**Calcium-binding protein (SCO2439), Streptomyces coelicolor**

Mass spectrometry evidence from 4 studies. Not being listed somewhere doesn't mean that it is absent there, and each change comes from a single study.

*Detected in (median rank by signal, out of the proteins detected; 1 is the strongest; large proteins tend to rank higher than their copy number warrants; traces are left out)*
- cultured cells; #920 of 1900 (3 studies, 870 to 1100)

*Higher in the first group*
- strain 8H1B vs wild type — Streptomyces coelicolor colonies grown on SFM agar — 2.3× (n=3)
- strain 9H1A vs wild type — Streptomyces coelicolor colonies grown on SFM agar — 2.5× (n=3)
- strain 9H1B vs wild type — Streptomyces coelicolor colonies grown on SFM agar — 2.4× (n=3)